# KIF4 (Chromosome-associated kinesin KIF4) in Gallus gallus

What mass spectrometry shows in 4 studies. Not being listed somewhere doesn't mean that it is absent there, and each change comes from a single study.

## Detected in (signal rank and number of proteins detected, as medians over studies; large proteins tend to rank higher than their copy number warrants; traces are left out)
DT40 cells  #850 of 5100 (2 studies, 550 to 1100)
bursa of Fabricius (Gallus gallus with Reticuloendotheliosis virus)  #950 of 5600 (1 study)
midbrain  #2200 of 5800 (1 study)